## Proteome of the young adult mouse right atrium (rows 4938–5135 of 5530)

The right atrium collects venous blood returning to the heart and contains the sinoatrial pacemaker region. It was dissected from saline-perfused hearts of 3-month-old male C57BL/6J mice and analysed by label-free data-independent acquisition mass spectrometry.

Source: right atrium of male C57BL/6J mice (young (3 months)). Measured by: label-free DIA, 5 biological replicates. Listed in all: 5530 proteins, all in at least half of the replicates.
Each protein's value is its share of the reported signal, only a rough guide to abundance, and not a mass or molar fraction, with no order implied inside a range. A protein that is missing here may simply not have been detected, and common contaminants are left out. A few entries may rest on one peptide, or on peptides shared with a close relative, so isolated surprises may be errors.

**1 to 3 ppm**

| symbol | protein name |
| --- | --- |
| Adnp | Activity-dependent neuroprotector homeobox protein |
| Ahctf1 | Protein ELYS |
| Ahcyl2 | Putative adenosylhomocysteinase 3 |
| Ahdc1 | Transcription factor Gibbin |
| Amotl1 | Angiomotin-like protein 1 |
| Ankib1 | Ankyrin repeat and IBR domain-containing protein 1 |
| Ankrd44 | Serine/threonine-protein phosphatase 6 regulatory ankyrin repeat subunit B |
| Ap3s2 | AP-3 complex subunit sigma-2 |
| Arf2 | ADP-ribosylation factor 2 |
| Arhgap12 | Rho GTPase-activating protein 12 |
| Arhgef5 | Rho guanine nucleotide exchange factor 5 |
| Asb15 | Ankyrin repeat and SOCS box protein 15 |
| Asns | Asparagine synthetase [glutamine-hydrolyzing] |
| Atg2a | Autophagy-related protein 2 homolog A |
| Atp11b | Phospholipid-transporting ATPase IF |
| Basp1 | Brain acid soluble protein 1 |
| Bbs7 | BBSome complex member BBS7 |
| Birc2 | Baculoviral IAP repeat-containing protein 2 |
| Bltp1 | Bridge-like lipid transfer protein family member 1 |
| Bop1 | Ribosome biogenesis protein BOP1 |
| C2cd2l | Phospholipid transfer protein C2CD2L |
| Ca5b | Carbonic anhydrase 5B, mitochondrial |
| Cbx5 | Chromobox protein homolog 5 |
| Cd109 | CD109 antigen |
| Cep41 | Centrosomal protein of 41 kDa |
| Cmtm4 | CKLF-like MARVEL transmembrane domain-containing protein 4 |
| Cnnm3 | Metal transporter CNNM3 |
| Cnot11 | CCR4-NOT transcription complex subunit 11 |
| Cpeb2 | Cytoplasmic polyadenylation element-binding protein 2 |
| Ctif | CBP80/20-dependent translation initiation factor |
| Ctse | Cathepsin E |
| Dcaf7 | DDB1- and CUL4-associated factor 7 |
| Dcun1d5 | DCN1-like protein 5 |
| Ddx20 | Probable ATP-dependent RNA helicase DDX20 |
| Ddx28 | Probable ATP-dependent RNA helicase DDX28 |
| Dhrs3 | Short-chain dehydrogenase/reductase 3 |
| Dhx32 | Putative pre-mRNA-splicing factor ATP-dependent RNA helicase DHX32 |
| Dpp7 | Dipeptidyl peptidase 2 |
| Dpyd | Dihydropyrimidine dehydrogenase [NADP(+)] |
| Dstyk | Dual serine/threonine and tyrosine protein kinase |
| Dtnbp1 | Dysbindin |
| Dus2 | tRNA-dihydrouridine(20) synthase [NAD(P)+]-like |
| Efnb1 | Ephrin-B1 |
| Eif2ak2 | Interferon-induced, double-stranded RNA-activated protein kinase |
| Emb | Embigin |
| Epb41l5 | Band 4.1-like protein 5 |
| Exosc2 | Exosome complex component RRP4 |
| F5 | Coagulation factor V |
| Fads1 | Acyl-CoA (8-3)-desaturase |
| Fam234b | Protein FAM234B |
| Fbxo45 | F-box/SPRY domain-containing protein 1 |
| Fli1 | Friend leukemia integration 1 transcription factor |
| Flt1 | Vascular endothelial growth factor receptor 1 |
| Fnbp4 | Formin-binding protein 4 |
| Foxo1 | Forkhead box protein O1 |
| Frmd4a | FERM domain-containing protein 4A |
| Frmd6 | FERM domain-containing protein 6 |
| Fyn | Tyrosine-protein kinase Fyn |
| Galnt7 | N-acetylgalactosaminyltransferase 7 |
| Gap43 | Neuromodulin |
| Gatad2a | Transcriptional repressor p66 alpha |
| Gcsh | Glycine cleavage system H protein, mitochondrial |
| Gfap | Glial fibrillary acidic protein |
| Gosr1 | Golgi SNAP receptor complex member 1 |
| Gtf3c2 | General transcription factor 3C polypeptide 2 |
| Heatr5a | HEAT repeat-containing protein 5A |
| Herc2 | E3 ubiquitin-protein ligase HERC2 |
| Hid1 | Protein HID1 |
| Ifit2 | Interferon-induced protein with tetratricopeptide repeats 2 |
| Il1rap | Interleukin-1 receptor accessory protein |
| Inf2 | Inverted formin-2 |
| Ints10 | Integrator complex subunit 10 |
| Ints3 | Integrator complex subunit 3 |
| Ints9 | Integrator complex subunit 9 |
| Isg20 | Interferon-stimulated gene 20 kDa protein |
| Jmy | Junction-mediating and -regulatory protein |
| Kdm2a | Lysine-specific demethylase 2A |
| Kdm3b | Lysine-specific demethylase 3B |
| Khnyn | Protein KHNYN |
| Kif1a | Kinesin-like protein KIF1A |
| Klhdc2 | Kelch domain-containing protein 2 |
| Klhdc7a | Kelch domain-containing protein 7A |
| Kptn | KICSTOR complex protein kaptin |
| Lpar1 | Lysophosphatidic acid receptor 1 |
| Lsm14a | Protein LSM14 homolog A |
| Lsm3 | U6 snRNA-associated Sm-like protein LSm3 |
| Maco1 | Macoilin |
| Map2k7 | Dual specificity mitogen-activated protein kinase kinase 7 |
| Map3k3 | Mitogen-activated protein kinase kinase kinase 3 |
| Mau2 | MAU2 chromatid cohesion factor homolog |
| Mbd1 | Methyl-CpG-binding domain protein 1 |
| Mboat2 | Membrane-bound glycerophospholipid O-acyltransferase 2 |
| Mdc1 | Mediator of DNA damage checkpoint protein 1 |
| Med17 | Mediator of RNA polymerase II transcription subunit 17 |
| Med20 | Mediator of RNA polymerase II transcription subunit 20 |
| Mettl3 | N(6)-adenosine-methyltransferase catalytic subunit METTL3 |
| Mgmt | Methylated-DNA--protein-cysteine methyltransferase |
| Mia2 | Melanoma inhibitory activity protein 2 |
| Mov10 | Putative helicase MOV-10 |
| Mrpl30 | Large ribosomal subunit protein uL30m |
| Msh6 | DNA mismatch repair protein Msh6 |
| Mtfmt | Methionyl-tRNA formyltransferase, mitochondrial |
| Mtmr14 | Phosphatidylinositol-3,5-bisphosphate 3-phosphatase MTMR14 |
| Myo7a | Unconventional myosin-VIIa |
| Nagpa | N-acetylglucosamine-1-phosphodiester alpha-N-acetylglucosaminidase |
| Natd1 | Protein NATD1 |
| Nav1 | Neuron navigator 1 |
| Nbea | Neurobeachin |
| Ncald | Neurocalcin-delta |
| Ncf2 | Neutrophil cytosol factor 2 |
| Ncoa1 | Nuclear receptor coactivator 1 |
| Ncor1 | Nuclear receptor corepressor 1 |
| Ncor2 | Nuclear receptor corepressor 2 |
| Nfx1 | Transcriptional repressor NF-X1 |
| Nr2c2 | Nuclear receptor subfamily 2 group C member 2 |
| Osbpl10 | Oxysterol-binding protein-related protein 10 |
| Osbpl3 | Oxysterol-binding protein-related protein 3 |
| Otud7b | OTU domain-containing protein 7B |
| Pafah2 | Platelet-activating factor acetylhydrolase 2, cytoplasmic |
| Pard3 | Partitioning defective 3 homolog |
| Pard3b | Partitioning defective 3 homolog B |
| Parl | Presenilin-associated rhomboid-like protein, mitochondrial |
| Pbrm1 | Protein polybromo-1 |
| Pdzd11 | PDZ domain-containing protein 11 |
| Phip | PH-interacting protein |
| Phldb2 | Pleckstrin homology-like domain family B member 2 |
| Pigb | GPI alpha-1,2-mannosyltransferase 3 |
| Plcd3 | 1-phosphatidylinositol 4,5-bisphosphate phosphodiesterase delta-3 |
| Plce1 | 1-phosphatidylinositol 4,5-bisphosphate phosphodiesterase epsilon-1 |
| Plod2 | Procollagen-lysine,2-oxoglutarate 5-dioxygenase 2 |
| Ppfibp2 | Liprin-beta-2 |
| Ppp1r37 | Protein phosphatase 1 regulatory subunit 37 |
| Ppp2r5b | Serine/threonine-protein phosphatase 2A 56 kDa regulatory subunit beta isoform |
| Ppp3r1 | Calcineurin subunit B type 1 |
| Ppp6r2 | Serine/threonine-protein phosphatase 6 regulatory subunit 2 |
| Prg4 | Proteoglycan 4 |
| Psap | Prosaposin |
| Pum2 | Pumilio homolog 2 |
| Pyurf | Protein preY, mitochondrial |
| R3hdm2 | R3H domain-containing protein 2 |
| Ralgps2 | Ras-specific guanine nucleotide-releasing factor RalGPS2 |
| Rapgef2 | Rap guanine nucleotide exchange factor 2 |
| Rbm26 | RNA-binding protein 26 |
| Rfc3 | Replication factor C subunit 3 |
| Rnf166 | E3 ubiquitin-protein ligase RNF166 |
| Rnf40 | E3 ubiquitin-protein ligase BRE1B |
| Rpap1 | RNA polymerase II-associated protein 1 |
| Rtf2 | Replication termination factor 2 |
| Rtn1 | Reticulon-1 |
| S100a4 | Protein S100-A4 |
| Sap30l | Histone deacetylase complex subunit SAP30L |
| Sbf2 | Myotubularin-related protein 13 |
| Scamp2 | Secretory carrier-associated membrane protein 2 |
| Scrn1 | Secernin-1 |
| Sec14l2 | SEC14-like protein 2 |
| Sephs1 | Selenide, water dikinase 1 |
| Setd1a | Histone-lysine N-methyltransferase SETD1A |
| Sgk3 | Serine/threonine-protein kinase Sgk3 |
| Sgpl1 | Sphingosine-1-phosphate lyase 1 |
| She | SH2 domain-containing adapter protein E |
| Shroom4 | Protein Shroom4 |
| Siglec1 | Sialoadhesin |
| Sik2 | Serine/threonine-protein kinase SIK2 |
| Slc25a25 | Mitochondrial adenyl nucleotide antiporter SLC25A25 |
| Slc35e1 | Solute carrier family 35 member E1 |
| Slc38a10 | Solute carrier family 38 member 10 |
| Slc4a7 | Sodium bicarbonate cotransporter 3 |
| Smarcd2 | SWI/SNF-related matrix-associated actin-dependent regulator of chromatin subfamily D member 2 |
| Snap29 | Synaptosomal-associated protein 29 |
| Snap91 | Clathrin coat assembly protein AP180 |
| Snx13 | Sorting nexin-13 |
| Sp3 | Transcription factor Sp3 |
| Stat2 | Signal transducer and activator of transcription 2 |
| Sugp2 | SURP and G-patch domain-containing protein 2 |
| Syt2 | Synaptotagmin-2 |
| Taf6 | Transcription initiation factor TFIID subunit 6 |
| Tbc1d13 | TBC1 domain family member 13 |
| Tceal5/Tceal3 | Transcription elongation factor A protein-like 5 |
| Tdrp | Testis development-related protein |
| Tex10 | Testis-expressed protein 10 |
| Tfcp2 | Alpha-globin transcription factor CP2 |
| Thoc6 | THO complex subunit 6 homolog |
| Timm17b | Mitochondrial import inner membrane translocase subunit Tim17-B |
| Tmcc3 | Transmembrane and coiled-coil domain protein 3 |
| Tmem14c | Transmembrane protein 14C |
| Tnrc6b | Trinucleotide repeat-containing gene 6B protein |
| Trim2 | Tripartite motif-containing protein 2 |
| Trim65 | E3 ubiquitin-protein ligase TRIM65 |
| Tsc1 | Hamartin |
| Ube2q2 | Ubiquitin-conjugating enzyme E2 Q2 |
| Ushbp1 | Harmonin-binding protein USHBP1 |
| Vamp4 | Vesicle-associated membrane protein 4 |
| Vasn | Vasorin |
| Vrk2 | Serine/threonine-protein kinase VRK2 |
| Wdr43 | WD repeat-containing protein 43 |
| Wdr59 | GATOR2 complex protein WDR59 |
| Wnt5a | Protein Wnt-5a |
| Ykt6 | Synaptobrevin homolog YKT6 |